# P53 and DNA damage regulated 1 (PDRG1), Chlorocebus sabaeus [A0A0D9RJV2]

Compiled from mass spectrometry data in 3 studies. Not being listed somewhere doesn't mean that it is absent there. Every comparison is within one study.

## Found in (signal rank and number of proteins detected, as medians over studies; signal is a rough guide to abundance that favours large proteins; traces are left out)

* Vero E6 cells  no. 2700 of 6100 (1 study)
* Vero E6 cells (Chlorocebus sabaeus with Severe acute respiratory syndrome coronavirus 2)  no. 2700 of 5200 (2 studies, 2700 to 2800)
* COS-7 cells  no. 4400 of 7900 (1 study)